# Danio rerio rae1, mRNA export factor [Q7ZWF0]

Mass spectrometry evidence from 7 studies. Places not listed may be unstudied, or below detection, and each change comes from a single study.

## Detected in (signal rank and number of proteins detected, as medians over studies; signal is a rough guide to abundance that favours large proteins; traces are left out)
  embryo | rank 2000 of 5700 (2 studies, 1800 to 2200)
  PAC2 cells | rank 2300 of 6400 (1 study)
  sperm | rank 2100 of 4700 (1 study)
  larval trunk | rank 2600 of 6800 (1 study)
  ventricle | rank 3400 of 5000 (1 study)
  atrium | rank 3600 of 5300 (1 study)
  liver | rank 3600 of 5200 (1 study)